NTMT1 N-terminal Xaa-Pro-Lys N-methyltransferase 1 in Bos taurus

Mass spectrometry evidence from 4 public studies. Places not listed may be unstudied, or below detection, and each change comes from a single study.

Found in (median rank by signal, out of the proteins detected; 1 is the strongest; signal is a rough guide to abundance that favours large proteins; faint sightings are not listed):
sperm: rank 1100 of 2500 (1 study)
myoblasts: rank 1800 of 4800 (1 study)
corpus luteum: rank 1200 of 1700 (1 study)
testis: rank 2400 of 4400 (1 study)

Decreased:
primary bovine myoblast lines derived from skeletal muscle and expanded in culture | conventional differentiation medium vs undifferentiated myoblasts in myoblast medium | 1.4-fold (n=2)